Protein content of cultured human foreskin fibroblasts (1 to 268 of 8847)

Human foreskin fibroblasts from a commercial line were grown in IMDM with 10% fetal bovine serum and lysed whole for proteomics. They were the somatic, fully differentiated reference in a study comparing pluripotent stem cells, their embryoid-body progeny and fibroblasts.

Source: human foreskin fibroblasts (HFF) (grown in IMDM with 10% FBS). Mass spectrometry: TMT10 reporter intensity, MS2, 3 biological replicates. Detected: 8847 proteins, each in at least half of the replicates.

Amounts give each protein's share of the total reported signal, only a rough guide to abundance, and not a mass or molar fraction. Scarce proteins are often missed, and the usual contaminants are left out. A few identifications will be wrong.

VIM (Vimentin): 1.1%; AHNAK (Neuroblast differentiation-associated protein AHNAK): 1%; PLEC (Plectin): 0.99%; FLNC (Filamin-C): 0.63%; MYH9 (Myosin-9): 0.61%; ACTB (Actin, cytoplasmic 1): 0.53%; FLNA (Filamin-A): 0.42%; GAPDH (Glyceraldehyde-3-phosphate dehydrogenase): 0.4%; TLN1 (Talin-1): 0.37%; COL6A3 (Collagen alpha-3(VI) chain): 0.34%; FN1 (Fibronectin): 0.33%; RRBP1 (Ribosome-binding protein 1): 0.31%; LMNA (Prelamin-A/C): 0.31%; DYNC1H1 (Cytoplasmic dynein 1 heavy chain 1): 0.31%; PKM (Pyruvate kinase PKM): 0.26%; EEF2 (Elongation factor 2): 0.26%; LDHA (L-lactate dehydrogenase A chain): 0.25%; VCL (Vinculin): 0.25%; ANXA2/ANXA2P2 (Annexin A2): 0.24%.
COL1A1 (Collagen alpha-1(I) chain): 0.24%; ACTN4 (Alpha-actinin-4): 0.23%; EEF1A1/EEF1A1P5 (Elongation factor 1-alpha 1): 0.22%; MYOF (Myoferlin): 0.21%; TUBA1A/TUBA3D/TUBA3C (Tubulin alpha-1A chain): 0.21%; MAP1B (Microtubule-associated protein 1B): 0.21%; SPTAN1 (Spectrin alpha chain, non-erythrocytic 1): 0.2%; FLNB (Filamin-B): 0.19%; TUBB4B (Tubulin beta-4B chain): 0.18%; MSN (Moesin): 0.18%; DST (Dystonin): 0.18%; LGALS1 (Galectin-1): 0.18%; HSP90AB1 (Heat shock protein HSP 90-beta): 0.17%; TNC (Tenascin): 0.17%; COL1A2 (Collagen alpha-2(I) chain): 0.17%; MACF1 (Microtubule actin crosslinking factor 1): 0.17%; AHNAK2 (Protein AHNAK2): 0.17%; HSP90B1 (Endoplasmin): 0.17%; LMO7 (LIM domain only protein 7): 0.17%.
HSPA5 (Endoplasmic reticulum chaperone BiP): 0.17%; PRKDC (DNA-dependent protein kinase catalytic subunit): 0.17%; ANXA5 (Annexin A5): 0.17%; SPTBN1 (Spectrin beta chain, non-erythrocytic 1): 0.16%; ANXA6 (Annexin A6): 0.16%; MAP4 (Microtubule-associated protein): 0.16%; ENO1 (Alpha-enolase): 0.16%; IQGAP1 (Ras GTPase-activating-like protein IQGAP1): 0.15%; MAP1A (Microtubule-associated protein 1A): 0.15%; LRP1 (Prolow-density lipoprotein receptor-related protein 1): 0.15%; CLTC (Clathrin heavy chain 1): 0.15%; P4HB (Protein disulfide-isomerase): 0.15%; ANXA1 (Annexin A1): 0.15%; LDHB (L-lactate dehydrogenase B chain): 0.15%; HSPA8 (Heat shock cognate 71 kDa protein): 0.15%; HDLBP (Vigilin): 0.15%; CLIC1 (Chloride intracellular channel protein 1): 0.14%; THBS1 (Thrombospondin-1): 0.14%; CKAP4 (Cytoskeleton-associated protein 4): 0.14%.
MVP (Major vault protein): 0.14%; EEA1 (Early endosome antigen 1): 0.14%; TPM1 (Tropomyosin 1): 0.13%; ANPEP (Aminopeptidase N): 0.12%; GCN1 (Stalled ribosome sensor GCN1): 0.12%; CALD1 (Caldesmon): 0.12%; YWHAE (14-3-3 protein epsilon): 0.12%; S100A6 (Protein S100-A6): 0.12%; KIF5B (Kinesin-1 heavy chain): 0.12%; ALDH1A1 (Aldehyde dehydrogenase 1A1): 0.12%; ALDOA (Fructose-bisphosphate aldolase A): 0.12%; CALR (Calreticulin): 0.12%; UACA (Uveal autoantigen with coiled-coil domains and ankyrin repeats): 0.11%; CAP1 (Adenylyl cyclase-associated protein 1): 0.11%; FASN (Fatty acid synthase): 0.11%; MYLK (Myosin light chain kinase, smooth muscle): 0.11%; KTN1 (Kinectin): 0.11%; LIMA1 (LIM domain and actin-binding protein 1): 0.11%; PGK1 (Phosphoglycerate kinase 1): 0.11%.
EIF4A1 (Eukaryotic initiation factor 4A-I): 0.11%; PGAM1 (Phosphoglycerate mutase 1): 0.11%; VCP (Transitional endoplasmic reticulum ATPase): 0.11%; EPRS1 (Bifunctional glutamate/proline--tRNA ligase): 0.11%; CFL1 (Cofilin-1): 0.11%; HSPA9 (Stress-70 protein, mitochondrial): 0.1%; PDIA4 (Protein disulfide-isomerase A4): 0.1%; ACTN1 (Alpha-actinin-1): 0.1%; PDIA3 (Protein disulfide-isomerase A3): 0.1%; COPA (Coatomer subunit alpha): 0.1%; DSP (Desmoplakin): 0.1%; HNRNPM (Heterogeneous nuclear ribonucleoprotein M): 0.1%; RANBP2 (E3 SUMO-protein ligase RanBP2): 0.1%; WDR1 (WD repeat-containing protein 1): 0.1%; TAGLN (Transgelin): 0.1%; ITGB1 (Integrin beta-1): 0.099%; NES (Nestin): 0.099%; NUMA1 (Nuclear mitotic apparatus protein 1): 0.098%; NCL (Nucleolin): 0.097%.
CCT8 (T-complex protein 1 subunit theta): 0.096%; GOLGB1 (Golgin subfamily B member 1): 0.095%; UBR4 (E3 ubiquitin-protein ligase UBR4): 0.094%; RPL8 (Large ribosomal subunit protein uL2): 0.094%; ASPH (Aspartyl/asparaginyl beta-hydroxylase): 0.093%; EIF3A (Eukaryotic translation initiation factor 3 subunit A): 0.093%; MYH10 (Myosin-10): 0.092%; PPIA (Peptidyl-prolyl cis-trans isomerase A): 0.092%; UTRN (Utrophin): 0.092%; ACLY (ATP-citrate synthase): 0.091%; SND1 (Staphylococcal nuclease domain-containing protein 1): 0.091%; CKAP5 (Cytoskeleton-associated protein 5): 0.09%; RPN1 (Dolichyl-diphosphooligosaccharide--protein glycosyltransferase subunit 1): 0.088%; PDCD6IP (Programmed cell death 6-interacting protein): 0.088%; COL6A1 (Collagen alpha-1(VI) chain): 0.088%; PPIB (Peptidyl-prolyl cis-trans isomerase B): 0.087%; EIF4G1 (Eukaryotic translation initiation factor 4 gamma 1): 0.087%; TPR (Nucleoprotein TPR): 0.087%; HUWE1 (E3 ubiquitin-protein ligase HUWE1): 0.085%.
HSP90AA1 (Heat shock protein HSP 90-alpha): 0.085%; STIP1 (Stress-induced-phosphoprotein 1): 0.084%; ILF3 (Interleukin enhancer-binding factor 3): 0.084%; ATP2B4 (Plasma membrane calcium-transporting ATPase 4): 0.084%; SNRNP200 (U5 small nuclear ribonucleoprotein 200 kDa helicase): 0.084%; GPI (Glucose-6-phosphate isomerase): 0.084%; ATP5F1A (ATP synthase F(1) complex subunit alpha, mitochondrial): 0.083%; CAVIN1 (Caveolae-associated protein 1): 0.083%; COPB2 (Coatomer subunit beta'): 0.083%; HSPG2 (Basement membrane-specific heparan sulfate proteoglycan core protein): 0.083%; MYO1B (Unconventional myosin-Ib): 0.083%; YARS1 (Tyrosine--tRNA ligase, cytoplasmic): 0.083%; LRPPRC (Leucine-rich PPR motif-containing protein, mitochondrial): 0.082%; CANX (Calnexin): 0.082%; FKBP10 (Peptidyl-prolyl cis-trans isomerase FKBP10): 0.082%; CSPG4 (Chondroitin sulfate proteoglycan 4): 0.082%; IGF2R (Cation-independent mannose-6-phosphate receptor): 0.081%; SEPTIN9 (Septin-9): 0.08%; CCT5 (T-complex protein 1 subunit epsilon): 0.08%.
ATP2A2 (Sarcoplasmic/endoplasmic reticulum calcium ATPase 2): 0.08%; HK1 (Hexokinase-1): 0.08%; TPI1 (Triosephosphate isomerase): 0.079%; HSPA4 (Heat shock 70 kDa protein 4): 0.079%; PRDX1 (Peroxiredoxin-1): 0.079%; PABPC1 (Polyadenylate-binding protein 1): 0.079%; RPL3 (Large ribosomal subunit protein uL3): 0.079%; MKI67 (Proliferation marker protein Ki-67): 0.078%; AKAP12 (A-kinase anchor protein 12): 0.078%; TAGLN2 (Transgelin-2): 0.077%; CORO1C (Coronin-1C): 0.077%; H2BC5/H2BC9/H2BC18 (Histone H2B type 1-D): 0.076%; HSPD1 (60 kDa heat shock protein, mitochondrial): 0.075%; NME2/NME2P1 (Nucleoside diphosphate kinase B): 0.075%; TKT (Transketolase): 0.075%; KRT18 (Keratin, type I cytoskeletal 18): 0.074%; DCTN1 (Dynactin subunit 1): 0.074%; CD44 (CD44 antigen): 0.074%; RPS27A (Ubiquitin-ribosomal protein eS31 fusion protein): 0.074%.
TNKS1BP1 (182 kDa tankyrase-1-binding protein): 0.073%; SERPINH1 (Serpin H1): 0.073%; AARS1 (Alanine--tRNA ligase, cytoplasmic): 0.072%; GOLGA4 (Golgin subfamily A member 4): 0.072%; ACTA2 (Actin, aortic smooth muscle): 0.072%; GOLGA3 (Golgin subfamily A member 3): 0.072%; COL12A1 (Collagen alpha-1(XII) chain): 0.072%; CLIP1 (CAP-Gly domain-containing linker protein 1): 0.071%; FBN1 (Fibrillin-1): 0.071%; EHD2 (EH domain-containing protein 2): 0.071%; P4HA2 (Prolyl 4-hydroxylase subunit alpha-2): 0.07%; CCT2 (T-complex protein 1 subunit beta): 0.07%; PRPF8 (Pre-mRNA-processing-splicing factor 8): 0.07%; NPM1 (Nucleophosmin): 0.07%; CCN1 (CCN family member 1): 0.07%; CAST (Calpastatin): 0.069%; COL6A2 (Collagen alpha-2(VI) chain): 0.069%; NQO1 (NAD(P)H dehydrogenase [quinone] 1): 0.069%; ATL3 (Atlastin-3): 0.069%.
CALU (Calumenin): 0.069%; MYL12A/MYL12B (Myosin regulatory light chain 12A): 0.069%; RPL4 (Large ribosomal subunit protein uL4): 0.069%; HNRNPU (Heterogeneous nuclear ribonucleoprotein U): 0.068%; TGFBI (Transforming growth factor-beta-induced protein ig-h3): 0.068%; CCT7 (T-complex protein 1 subunit eta): 0.068%; ATP1A1 (Sodium/potassium-transporting ATPase subunit alpha-1): 0.068%; NIBAN2 (Protein Niban 2): 0.068%; RPS3A (Small ribosomal subunit protein eS1): 0.068%; UBA1 (Ubiquitin-like modifier-activating enzyme 1): 0.067%; HNRNPA2B1 (Heterogeneous nuclear ribonucleoproteins A2/B1): 0.067%; TFRC (Transferrin receptor protein 1): 0.067%; SFPQ (Splicing factor, proline- and glutamine-rich): 0.067%; H4C1 (Histone H4): 0.066%; USO1 (General vesicular transport factor p115): 0.066%; STAT1 (Signal transducer and activator of transcription 1-alpha/beta): 0.066%; COPG1 (Coatomer subunit gamma-1): 0.066%; GDI2 (Rab GDP dissociation inhibitor beta): 0.066%; PLIN3 (Perilipin-3): 0.065%.
NSF (Vesicle-fusing ATPase): 0.065%; AP3B1 (AP-3 complex subunit beta-1): 0.065%; MYO1C (Unconventional myosin-Ic): 0.064%; SEC31A (Protein transport protein Sec31A): 0.063%; UGGT1 (UDP-glucose:glycoprotein glucosyltransferase 1): 0.063%; CSE1L (Exportin-2): 0.063%; XRCC6 (X-ray repair cross-complementing protein 6): 0.063%; AP1B1 (AP-1 complex subunit beta-1): 0.063%; AP2A1 (AP-2 complex subunit alpha-1): 0.063%; DHX9 (ATP-dependent RNA helicase A): 0.062%; DBN1 (Drebrin): 0.062%; PSMD1 (26S proteasome non-ATPase regulatory subunit 1): 0.062%; DDX5 (Probable ATP-dependent RNA helicase DDX5): 0.062%; PPP1R12A (Protein phosphatase 1 regulatory subunit 12A): 0.062%; PYGL (Glycogen phosphorylase, liver form): 0.062%; IARS1 (Isoleucine--tRNA ligase, cytoplasmic): 0.062%; ATP5F1B (ATP synthase F(1) complex subunit beta, mitochondrial): 0.062%; PRRC2C (Protein PRRC2C): 0.062%; LAMC1 (Laminin subunit gamma-1): 0.061%.
DPYSL2 (Dihydropyrimidinase-related protein 2): 0.061%; CCT3 (T-complex protein 1 subunit gamma): 0.061%; PLS3 (Plastin-3): 0.061%; TCP1 (T-complex protein 1 subunit alpha): 0.061%; PFN1 (Profilin-1): 0.061%; CTNNA1 (Catenin alpha-1): 0.061%; NAA15 (N-alpha-acetyltransferase 15, NatA auxiliary subunit): 0.061%; CSDE1 (Cold shock domain-containing protein E1): 0.061%; EIF5B (Eukaryotic translation initiation factor 5B): 0.06%; TLN2 (Talin-2): 0.06%; MARCKS (Myristoylated alanine-rich C-kinase substrate): 0.06%; GARS1 (Glycine--tRNA ligase): 0.06%; NONO (Non-POU domain-containing octamer-binding protein): 0.06%; YWHAZ (14-3-3 protein zeta/delta): 0.06%; HERC4 (Probable E3 ubiquitin-protein ligase HERC4): 0.059%; SYNCRIP (Heterogeneous nuclear ribonucleoprotein Q): 0.059%; SF3B1 (Splicing factor 3B subunit 1): 0.059%; TOP2B (DNA topoisomerase 2-beta): 0.059%; GFPT1 (Glutamine--fructose-6-phosphate aminotransferase [isomerizing] 1): 0.059%.
SMC2 (Structural maintenance of chromosomes protein 2): 0.059%; PALM2AKAP2 (PALM2-AKAP2 fusion protein): 0.059%; MTHFD1 (C-1-tetrahydrofolate synthase, cytoplasmic): 0.059%; G6PD (Glucose-6-phosphate 1-dehydrogenase): 0.058%; XRCC5 (X-ray repair cross-complementing protein 5): 0.058%; RARS1 (Arginine--tRNA ligase, cytoplasmic): 0.058%; FSCN1 (Fascin): 0.058%; KLC1 (Kinesin light chain 1): 0.058%; CCT4 (T-complex protein 1 subunit delta): 0.058%; LARS1 (Leucine--tRNA ligase, cytoplasmic): 0.057%; MYBBP1A (Myb-binding protein 1A): 0.057%; HNRNPK (Heterogeneous nuclear ribonucleoprotein K): 0.057%; ADAR (Double-stranded RNA-specific adenosine deaminase): 0.057%; CAD (Multifunctional protein CAD): 0.057%; PSMD2 (26S proteasome non-ATPase regulatory subunit 2): 0.057%; CTTN (Src substrate cortactin): 0.057%; EEF1G (Elongation factor 1-gamma): 0.056%; RPL5 (Large ribosomal subunit protein uL18): 0.056%; EIF4G2 (Eukaryotic translation initiation factor 4 gamma 2): 0.056%.
FERMT2 (Fermitin family homolog 2): 0.056%; PA2G4 (Proliferation-associated protein 2G4): 0.056%; SMC1A (Structural maintenance of chromosomes protein 1A): 0.056%; TPM2 (Beta tropomyosin isoform): 0.056%; RPS3 (Small ribosomal subunit protein uS3): 0.056%; GANAB (Neutral alpha-glucosidase AB): 0.056%; CAND1 (Cullin-associated NEDD8-dissociated protein 1): 0.056%; HSPA1B/HSPA1A (Heat shock 70 kDa protein 1B): 0.056%; DNMT1 (DNA (cytosine-5)-methyltransferase 1): 0.055%; RACK1 (Small ribosomal subunit protein RACK1): 0.055%; HYOU1 (Hypoxia up-regulated protein 1): 0.055%; CCT6A (T-complex protein 1 subunit zeta): 0.055%; ACTG1 (Actin, cytoplasmic 2): 0.055%; LMNB2 (Lamin-B2): 0.055%; TCOF1 (Treacle protein): 0.055%; UGDH (UDP-glucose 6-dehydrogenase): 0.054%; TRIM28 (Transcription intermediary factor 1-beta): 0.054%; ARCN1 (Coatomer subunit delta): 0.054%; COPB1 (Coatomer subunit beta): 0.054%.
IPO5 (Importin-5): 0.054%; ZYX (Zyxin): 0.054%.

Cytoskeletal and adhesion proteins lead the list, including vimentin, AHNAK, plectin, filamins, talin and vinculin. Extracellular matrix proteins typical of fibroblasts also rank high, among them collagen VI and collagen I chains, fibronectin and tenascin.